Title: Toxoplasma gondii Putative omega secalin (TGGT1_231960)

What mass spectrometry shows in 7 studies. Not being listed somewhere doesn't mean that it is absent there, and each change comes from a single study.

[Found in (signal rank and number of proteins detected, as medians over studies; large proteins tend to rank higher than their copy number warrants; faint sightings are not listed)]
• tachyzoites — rank 1200 of 4400 (3 studies, 710 to 1200)
• cultured cells — rank 990 of 2600 (1 study)

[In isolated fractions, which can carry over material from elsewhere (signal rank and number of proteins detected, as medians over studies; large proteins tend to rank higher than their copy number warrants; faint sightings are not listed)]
• tachyzoites, secreted proteins — rank 80 of 610 (1 study)
• tachyzoites, cytoskeleton — rank 160 of 980 (1 study)
• tachyzoites, vesicle-depleted supernatant — rank 120 of 510 (1 study)

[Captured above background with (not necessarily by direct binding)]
• anti-HA pull-downs from human foreskin fibroblasts infected with Toxoplasma gondii RH strain; HCE1-HA pull-down vs untagged RH control pull-down: quantified only in HCE1-HA (n=2)